## Calhm5 – Calcium homeostasis modulator protein 5, Mus musculus

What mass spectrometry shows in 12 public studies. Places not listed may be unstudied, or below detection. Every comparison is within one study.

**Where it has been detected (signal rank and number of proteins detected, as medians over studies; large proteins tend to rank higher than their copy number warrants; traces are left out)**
  thoracic aorta	no. 2000 of 7900 (1 study)
  sciatic nerve	no. 1900 of 6700 (4 studies, 1500 to 3300)
  cortical astrocytes	no. 3800 of 6500 (1 study)
  dorsal root ganglion	no. 4200 of 7600 (2 studies, 3200 to 5200)
  fibroblasts	no. 4400 of 7900 (1 study)
  spinal cord	no. 4800 of 6900 (1 study)

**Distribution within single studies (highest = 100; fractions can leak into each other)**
  sciatic nerve 100, dorsal root ganglion 13

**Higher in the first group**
  day 21 vs day 7 of osteogenic differentiation, in matrix vesicles isolated from extracellular matrix of MC3T3-E1 mouse osteoblast cultures: 2.1x (n=3)

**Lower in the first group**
  spared nerve injury vs sham surgery, 14 days after, in sciatic nerve of 4-week-old male mice: 1.8x (n=6)
  smooth muscle-specific LRP1 knockout vs wild type, in superior mesenteric artery of 14-week-old mice: quantified only in wild type (n=4)